Histone-binding protein MSI1 (MSI1) in Oryza sativa

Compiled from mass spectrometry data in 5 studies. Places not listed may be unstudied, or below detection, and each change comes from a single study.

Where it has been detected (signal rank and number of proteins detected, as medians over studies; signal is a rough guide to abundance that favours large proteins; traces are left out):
- shoot  no. 1300 of 4300 (1 study)
- shoot (Oryza sativa with Rhizoctonia solani)  no. 1400 of 4300 (1 study)
- leaf  no. 2500 of 6800 (4 studies, 1600 to 5200)
- leaf (Oryza sativa with Magnaporthe oryzae)  no. 1500 of 2300 (1 study)
- seed  no. 3900 of 6000 (1 study)

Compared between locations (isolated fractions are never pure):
- seed vs leaf — Oryza sativa — 2.3x lower (n=3)